Proteome of the human SKBR3 HER2-amplified breast cancer cell line [1-253 of 5572]

SKBR3 is a breast adenocarcinoma line with ERBB2 (HER2) amplification that lacks oestrogen and progesterone receptors. Cells were grown as monolayers in RPMI-1640 with fetal bovine serum and lysed whole for TMT-labelled proteomics.

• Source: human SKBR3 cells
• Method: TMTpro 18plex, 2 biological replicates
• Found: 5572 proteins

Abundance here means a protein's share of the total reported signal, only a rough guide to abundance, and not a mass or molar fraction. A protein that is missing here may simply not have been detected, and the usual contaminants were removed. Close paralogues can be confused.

Fatty acid synthase (FASN) [P49327]: 1.3%; Glyceraldehyde-3-phosphate dehydrogenase (GAPDH) [P04406]: 0.71%; DNA-dependent protein kinase catalytic subunit (PRKDC) [P78527]: 0.54%; Neuroblast differentiation-associated protein AHNAK (AHNAK) [Q09666]: 0.52%; Keratin, type II cytoskeletal 8 (KRT8) [P05787]: 0.33%; Cytoplasmic dynein 1 heavy chain 1 (DYNC1H1) [Q14204]: 0.33%; Plectin (PLEC) [Q15149]: 0.31%; Epiplakin (EPPK1) [P58107]: 0.26%; Keratin, type I cytoskeletal 19 (KRT19) [P08727]: 0.26%; 60 kDa heat shock protein, mitochondrial (HSPD1) [P10809]: 0.24%; Histone H4 (H4C1) [P62805]: 0.24%.
Keratin, type I cytoskeletal 18 (KRT18) [P05783]: 0.23%; Pyruvate kinase PKM (PKM) [P14618]: 0.23%; Alpha-enolase (ENO1) [P06733]: 0.22%; Myosin-9 (MYH9) [P35579]: 0.22%; Keratin, type II cytoskeletal 7 (KRT7) [P08729]: 0.22%; Malate dehydrogenase, mitochondrial (MDH2) [P40926]: 0.21%; ATP-citrate synthase (ACLY) [P53396]: 0.2%; Transketolase (TKT) [P29401]: 0.2%; Peptidyl-prolyl cis-trans isomerase A (PPIA) [P62937]: 0.2%; Carbamoyl-phosphate synthase [ammonia], mitochondrial (CPS1) [P31327]: 0.19%; L-lactate dehydrogenase A chain (LDHA) [P00338]: 0.19%.
Spectrin alpha chain, non-erythrocytic 1 (SPTAN1) [Q13813]: 0.19%; Dehydrogenase/reductase SDR family member 2, mitochondrial (DHRS2) [Q13268]: 0.19%; Elongation factor 2 (EEF2) [P13639]: 0.19%; Phosphoglycerate kinase 1 (PGK1) [P00558]: 0.18%; Desmoplakin (DSP) [P15924]: 0.18%; Filamin-B (FLNB) [O75369]: 0.17%; Endoplasmin (HSP90B1) [P14625]: 0.17%; Ribosome-binding protein 1 (RRBP1) [Q9P2E9]: 0.16%; Fructose-bisphosphate aldolase A (ALDOA) [P04075]: 0.16%; Glucose-6-phosphate 1-dehydrogenase (G6PD) [P11413]: 0.16%; Stalled ribosome sensor GCN1 (GCN1) [Q92616]: 0.16%.
E3 ubiquitin-protein ligase RNF213 (RNF213) [Q63HN8]: 0.16%; 2,4-dienoyl-CoA reductase [(3E)-enoyl-CoA-producing], mitochondrial (DECR1) [Q16698]: 0.16%; Nucleolin (NCL) [P19338]: 0.16%; Heat shock cognate 71 kDa protein (HSPA8) [P11142]: 0.16%; Vinculin (VCL) [P18206]: 0.16%; Pre-mRNA-processing-splicing factor 8 (PRPF8) [Q6P2Q9]: 0.15%; Ubiquitin-like modifier-activating enzyme 1 (UBA1) [P22314]: 0.15%; U5 small nuclear ribonucleoprotein 200 kDa helicase (SNRNP200) [O75643]: 0.15%; Triosephosphate isomerase (TPI1) [P60174]: 0.15%; Exportin-1 (XPO1) [O14980]: 0.15%; ATPase family AAA domain-containing protein 2 (ATAD2) [Q6PL18]: 0.15%.
Poly [ADP-ribose] polymerase 1 (PARP1) [P09874]: 0.15%; Elongation factor 1-alpha 1 (EEF1A1) [P68104]: 0.14%; Leucine-rich PPR motif-containing protein, mitochondrial (LRPPRC) [P42704]: 0.14%; Glucose-6-phosphate isomerase (GPI) [P06744]: 0.14%; Profilin-1 (PFN1) [P07737]: 0.14%; Large ribosomal subunit protein uL4 (RPL4) [P36578]: 0.14%; Annexin A6 (ANXA6) [P08133]: 0.13%; Heat shock protein HSP 90-alpha (HSP90AA1) [P07900]: 0.13%; E3 SUMO-protein ligase RanBP2 (RANBP2) [P49792]: 0.13%; Clathrin heavy chain 1 (CLTC) [Q00610]: 0.13%; Staphylococcal nuclease domain-containing protein 1 (SND1) [Q7KZF4]: 0.13%.
Trifunctional enzyme subunit alpha, mitochondrial (HADHA) [P40939]: 0.13%; Nucleophosmin (NPM1) [P06748]: 0.13%; Coatomer subunit beta (COPB1) [P53618]: 0.13%; Peptidyl-prolyl cis-trans isomerase FKBP4 (FKBP4) [Q02790]: 0.13%; Bifunctional glutamate/proline--tRNA ligase (EPRS1) [P07814]: 0.13%; Ras GTPase-activating-like protein IQGAP1 (IQGAP1) [P46940]: 0.13%; Prelamin-A/C (LMNA) [P02545]: 0.13%; T-complex protein 1 subunit epsilon (CCT5) [P48643]: 0.13%; Cullin-associated NEDD8-dissociated protein 1 (CAND1) [Q86VP6]: 0.13%; Methanethiol oxidase (SELENBP1) [Q13228]: 0.13%; Vimentin (VIM) [P08670]: 0.12%.
Talin-1 (TLN1) [Q9Y490]: 0.12%; Unconventional myosin-Ic (MYO1C) [O00159]: 0.12%; DNA topoisomerase 2-alpha (TOP2A) [P11388]: 0.12%; Coatomer subunit alpha (COPA) [P53621]: 0.12%; Histone H1.5 (H1-5) [P16401]: 0.12%; Cytoskeleton-associated protein 5 (CKAP5) [Q14008]: 0.12%; Protein disulfide-isomerase (P4HB) [P07237]: 0.12%; E3 ubiquitin-protein ligase HUWE1 (HUWE1) [Q7Z6Z7]: 0.12%; Protein kinase C delta type (PRKCD) [Q05655]: 0.12%; Very long-chain specific acyl-CoA dehydrogenase, mitochondrial (ACADVL) [P49748]: 0.12%; Heat shock 70 kDa protein 1B (HSPA1B) [P0DMV9]: 0.12%.
E3 ubiquitin-protein ligase UBR4 (UBR4) [Q5T4S7]: 0.12%; Transitional endoplasmic reticulum ATPase (VCP) [P55072]: 0.12%; X-ray repair cross-complementing protein 6 (XRCC6) [P12956]: 0.11%; Transaldolase (TALDO1) [P37837]: 0.11%; Non-selective voltage-gated ion channel VDAC2 (VDAC2) [P45880]: 0.11%; Solute carrier family 25 member 3 (SLC25A3) [Q00325]: 0.11%; Sodium/potassium-transporting ATPase subunit alpha-1 (ATP1A1) [P05023]: 0.11%; Stress-70 protein, mitochondrial (HSPA9) [P38646]: 0.11%; Exportin-2 (CSE1L) [P55060]: 0.11%; T-complex protein 1 subunit gamma (CCT3) [P49368]: 0.11%; C-1-tetrahydrofolate synthase, cytoplasmic (MTHFD1) [P11586]: 0.11%.
Cytosolic non-specific dipeptidase (CNDP2) [Q96KP4]: 0.11%; Rab GDP dissociation inhibitor beta (GDI2) [P50395]: 0.11%; T-complex protein 1 subunit alpha (TCP1) [P17987]: 0.11%; Transgelin-2 (TAGLN2) [P37802]: 0.11%; Aconitate hydratase, mitochondrial (ACO2) [Q99798]: 0.11%; ATP-dependent RNA helicase A (DHX9) [Q08211]: 0.11%; Heat shock protein HSP 90-beta (HSP90AB1) [P08238]: 0.11%; Stress-induced-phosphoprotein 1 (STIP1) [P31948]: 0.11%; ATP synthase F(1) complex subunit beta, mitochondrial (ATP5F1B) [P06576]: 0.11%; 3-ketoacyl-CoA thiolase, peroxisomal (ACAA1) [P09110]: 0.11%; Programmed cell death 6-interacting protein (PDCD6IP) [Q8WUM4]: 0.11%.
AP-1 complex subunit beta-1 (AP1B1) [Q10567]: 0.1%; Actin, cytoplasmic 1 (ACTB) [P60709]: 0.1%; General transcription factor II-I (GTF2I) [P78347]: 0.1%; Heterogeneous nuclear ribonucleoproteins C1/C2 (HNRNPC) [P07910]: 0.1%; Scinderin (SCIN) [Q9Y6U3]: 0.1%; Hexokinase-1 (HK1) [P19367]: 0.1%; Aldehyde dehydrogenase, mitochondrial (ALDH2) [P05091]: 0.1%; Dihydrolipoyllysine-residue acetyltransferase component of pyruvate dehydrogenase complex, mitochondrial (DLAT) [P10515]: 0.1%; Nesprin-2 (SYNE2) [Q8WXH0]: 0.1%; Peroxiredoxin-1 (PRDX1) [Q06830]: 0.099%; Treacle protein (TCOF1) [Q13428]: 0.099%.
Nuclear mitotic apparatus protein 1 (NUMA1) [Q14980]: 0.097%; Nucleoprotein TPR (TPR) [P12270]: 0.097%; HEAT repeat-containing protein 1 (HEATR1) [Q9H583]: 0.097%; T-complex protein 1 subunit eta (CCT7) [Q99832]: 0.097%; Eukaryotic translation initiation factor 4 gamma 1 (EIF4G1) [Q04637]: 0.096%; Histone H2B type F-S (H2BC12L) [P57053]: 0.096%; T-complex protein 1 subunit zeta (CCT6A) [P40227]: 0.095%; Protein diaphanous homolog 1 (DIAPH1) [O60610]: 0.095%; Lipopolysaccharide-responsive and beige-like anchor protein (LRBA) [P50851]: 0.095%; RNA-binding protein 28 (RBM28) [Q9NW13]: 0.094%; Heterogeneous nuclear ribonucleoprotein U (HNRNPU) [Q00839]: 0.094%.
T-complex protein 1 subunit beta (CCT2) [P78371]: 0.094%; Valine--tRNA ligase (VARS1) [P26640]: 0.093%; Endoplasmic reticulum chaperone BiP (HSPA5) [P11021]: 0.093%; X-ray repair cross-complementing protein 5 (XRCC5) [P13010]: 0.092%; Guanine nucleotide-binding protein G(s) subunit alpha isoforms XLas (GNAS) [Q5JWF2]: 0.092%; Vacuolar protein sorting-associated protein 35 (VPS35) [Q96QK1]: 0.091%; Protein disulfide-isomerase A3 (PDIA3) [P30101]: 0.091%; T-complex protein 1 subunit delta (CCT4) [P50991]: 0.09%; Filamin-A (FLNA) [P21333]: 0.09%; FACT complex subunit SPT16 (SUPT16H) [Q9Y5B9]: 0.09%; Annexin A2 (ANXA2) [P07355]: 0.09%.
Arginine--tRNA ligase, cytoplasmic (RARS1) [P54136]: 0.09%; T-complex protein 1 subunit theta (CCT8) [P50990]: 0.089%; Unconventional myosin-XVIIIa (MYO18A) [Q92614]: 0.089%; DNA topoisomerase 2-beta (TOP2B) [Q02880]: 0.088%; Myb-binding protein 1A (MYBBP1A) [Q9BQG0]: 0.088%; Tumor protein D52 (TPD52) [P55327]: 0.088%; Proteasome adapter and scaffold protein ECM29 (ECPAS) [Q5VYK3]: 0.088%; Hypoxia up-regulated protein 1 (HYOU1) [Q9Y4L1]: 0.087%; Cofilin-1 (CFL1) [P23528]: 0.087%; Nucleolar RNA helicase 2 (DDX21) [Q9NR30]: 0.087%; Trifunctional purine biosynthetic protein adenosine-3 (GART) [P22102]: 0.086%.
Small ribosomal subunit protein uS5 (RPS2) [P15880]: 0.086%; Isoleucine--tRNA ligase, mitochondrial (IARS2) [Q9NSE4]: 0.085%; Importin-5 (IPO5) [O00410]: 0.084%; Copine-3 (CPNE3) [O75131]: 0.084%; Double-stranded RNA-specific adenosine deaminase (ADAR) [P55265]: 0.084%; Mitochondrial proton/calcium exchanger protein (LETM1) [O95202]: 0.083%; Kinectin (KTN1) [Q86UP2]: 0.083%; ATP-dependent RNA helicase DDX1 (DDX1) [Q92499]: 0.083%; 10 kDa heat shock protein, mitochondrial (HSPE1) [P61604]: 0.083%; Heat shock protein 75 kDa, mitochondrial (TRAP1) [Q12931]: 0.083%; Heterogeneous nuclear ribonucleoprotein K (HNRNPK) [P61978]: 0.083%.
Eukaryotic translation initiation factor 3 subunit A (EIF3A) [Q14152]: 0.082%; Myoferlin (MYOF) [Q9NZM1]: 0.082%; Galectin-3-binding protein (LGALS3BP) [Q08380]: 0.081%; CCR4-NOT transcription complex subunit 1 (CNOT1) [A5YKK6]: 0.081%; Small ribosomal subunit protein uS2 (RPSA) [P08865]: 0.081%; Eukaryotic translation initiation factor 5A-1 (EIF5A) [P63241]: 0.08%; ATP-dependent 6-phosphofructokinase, platelet type (PFKP) [Q01813]: 0.08%; Importin subunit beta-1 (KPNB1) [Q14974]: 0.08%; Ezrin (EZR) [P15311]: 0.08%; Large ribosomal subunit protein uL10 (RPLP0) [P05388]: 0.08%; Calpain-1 catalytic subunit (CAPN1) [P07384]: 0.08%.
DNA damage-binding protein 1 (DDB1) [Q16531]: 0.079%; Isocitrate dehydrogenase [NADP], mitochondrial (IDH2) [P48735]: 0.079%; Thioredoxin reductase 1, cytoplasmic (TXNRD1) [Q16881]: 0.079%; Non-selective voltage-gated ion channel VDAC1 (VDAC1) [P21796]: 0.078%; Histone H1.4 (H1-4) [P10412]: 0.078%; Glutathione S-transferase Mu 3 (GSTM3) [P21266]: 0.078%; Myosin-14 (MYH14) [Q7Z406]: 0.078%; Spectrin beta chain, non-erythrocytic 1 (SPTBN1) [Q01082]: 0.078%; Inorganic pyrophosphatase (PPA1) [Q15181]: 0.078%; Histone H1.3 (H1-3) [P16402]: 0.078%; Eukaryotic translation initiation factor 5B (EIF5B) [O60841]: 0.078%.
Heterogeneous nuclear ribonucleoprotein M (HNRNPM) [P52272]: 0.078%; Coatomer subunit delta (ARCN1) [P48444]: 0.077%; Cathepsin D (CTSD) [P07339]: 0.077%; Dynamin-like GTPase OPA1, mitochondrial (OPA1) [O60313]: 0.077%; Endoribonuclease LACTB2 (LACTB2) [Q53H82]: 0.077%; Coatomer subunit beta' (COPB2) [P35606]: 0.077%; Threonine--tRNA ligase 1, cytoplasmic (TARS1) [P26639]: 0.077%; Thioredoxin (TXN) [P10599]: 0.076%; Unconventional myosin-VI (MYO6) [Q9UM54]: 0.076%; Thioredoxin-dependent peroxide reductase, mitochondrial (PRDX3) [P30048]: 0.076%; Prohibitin-2 (PHB2) [Q99623]: 0.075%.
Tripeptidyl-peptidase 2 (TPP2) [P29144]: 0.075%; Small ribosomal subunit protein eS1 (RPS3A) [P61247]: 0.075%; Multifunctional protein CAD (CAD) [P27708]: 0.074%; Adenosine kinase (ADK) [P55263]: 0.074%; Puromycin-sensitive aminopeptidase (NPEPPS) [P55786]: 0.074%; Small ribosomal subunit protein RACK1 (RACK1) [P63244]: 0.074%; Transformation/transcription domain-associated protein (TRRAP) [Q9Y4A5]: 0.074%; Heat shock protein beta-1 (HSPB1) [P04792]: 0.073%; Sister chromatid cohesion protein PDS5 homolog A (PDS5A) [Q29RF7]: 0.073%; Small ribosomal subunit protein uS3 (RPS3) [P23396]: 0.073%; 116 kDa U5 small nuclear ribonucleoprotein component (EFTUD2) [Q15029]: 0.073%.
Large ribosomal subunit protein uL30 (RPL7) [P18124]: 0.073%; Purine nucleoside phosphorylase (PNP) [P00491]: 0.073%; Transferrin receptor protein 1 (TFRC) [P02786]: 0.072%; Importin-7 (IPO7) [O95373]: 0.072%; 3-hydroxyacyl-CoA dehydrogenase type-2 (HSD17B10) [Q99714]: 0.072%; Alpha-actinin-4 (ACTN4) [O43707]: 0.072%; Protein RRP5 homolog (PDCD11) [Q14690]: 0.072%; Electrogenic aspartate/glutamate antiporter SLC25A13, mitochondrial (SLC25A13) [Q9UJS0]: 0.072%; Clustered mitochondria protein homolog (CLUH) [O75153]: 0.071%; 14-3-3 protein zeta/delta (YWHAZ) [P63104]: 0.071%; Acylamino-acid-releasing enzyme (APEH) [P13798]: 0.071%.
Nuclear pore complex protein Nup205 (NUP205) [Q92621]: 0.071%; Protein S100-A14 (S100A14) [Q9HCY8]: 0.071%; Transcription intermediary factor 1-beta (TRIM28) [Q13263]: 0.071%; Glutamine--tRNA ligase (QARS1) [P47897]: 0.071%; Peroxiredoxin-6 (PRDX6) [P30041]: 0.07%; Destrin (DSTN) [P60981]: 0.07%; Calreticulin (CALR) [P27797]: 0.07%; Elongation factor Tu, mitochondrial (TUFM) [P49411]: 0.07%; UDP-glucose:glycoprotein glucosyltransferase 1 (UGGT1) [Q9NYU2]: 0.07%; WD repeat-containing protein 3 (WDR3) [Q9UNX4]: 0.07%; Small subunit processome component 20 homolog (UTP20) [O75691]: 0.069%.
Phosphatidylinositol 3,4,5-trisphosphate-dependent Rac exchanger 1 protein (PREX1) [Q8TCU6]: 0.069%; Argininosuccinate synthase (ASS1) [P00966]: 0.069%; Signal recognition particle receptor subunit alpha (SRPRA) [P08240]: 0.069%; Small ribosomal subunit protein uS4 (RPS9) [P46781]: 0.069%; Tyrosine-protein kinase BAZ1B (BAZ1B) [Q9UIG0]: 0.068%; Peptidyl-prolyl cis-trans isomerase B (PPIB) [P23284]: 0.068%; Vesicle-fusing ATPase (NSF) [P46459]: 0.067%; Small ribosomal subunit protein eS4, X isoform (RPS4X) [P62701]: 0.067%; Vigilin (HDLBP) [Q00341]: 0.067%; Tyrosine--tRNA ligase, cytoplasmic (YARS1) [P54577]: 0.067%; Receptor tyrosine-protein kinase erbB-2 (ERBB2) [P04626]: 0.067%.
ADP/ATP translocase 2 (SLC25A5) [P05141]: 0.066%; Tubulin beta chain (TUBB) [P07437]: 0.066%; Brefeldin A-inhibited guanine nucleotide-exchange protein 3 (ARFGEF3) [Q5TH69]: 0.066%; Epidermal growth factor receptor kinase substrate 8-like protein 2 (EPS8L2) [Q9H6S3]: 0.066%; ATP synthase F(1) complex subunit alpha, mitochondrial (ATP5F1A) [P25705]: 0.066%; ATP-binding cassette sub-family E member 1 (ABCE1) [P61221]: 0.066%; Alpha-aminoadipic semialdehyde dehydrogenase (ALDH7A1) [P49419]: 0.066%; Aspartate aminotransferase, mitochondrial (GOT2) [P00505]: 0.065%; Adenosylhomocysteinase (AHCY) [P23526]: 0.065%; Splicing factor 3B subunit 3 (SF3B3) [Q15393]: 0.065%; 2-oxoglutarate dehydrogenase complex component E1 (OGDH) [Q02218]: 0.064%.
Microtubule-actin cross-linking factor 1, isoforms 1/2/3/4/5 (MACF1) [Q9UPN3]: 0.064%; Eukaryotic peptide chain release factor subunit 1 (ETF1) [P62495]: 0.064%; Proliferation-associated protein 2G4 (PA2G4) [Q9UQ80]: 0.064%; Proliferation marker protein Ki-67 (MKI67) [P46013]: 0.064%; Sister chromatid cohesion protein PDS5 homolog B (PDS5B) [Q9NTI5]: 0.064%; Histone H1.2 (H1-2) [P16403]: 0.064%; Ribonuclease inhibitor (RNH1) [P13489]: 0.064%; GMP synthase [glutamine-hydrolyzing] (GMPS) [P49915]: 0.063%; Ribosomal L1 domain-containing protein 1 (RSL1D1) [O76021]: 0.063%; Large ribosomal subunit protein eL8 (RPL7A) [P62424]: 0.063%; Citrate synthase, mitochondrial (CS) [O75390]: 0.063%.

Fatty acid synthase is by far the most abundant protein, in line with the lipogenic phenotype of HER2-amplified cells. Keratins 7, 8, 18 and 19 and epiplakin mark a simple epithelium, and the mitochondrial urea-cycle enzyme CPS1 is unusually prominent for a breast line.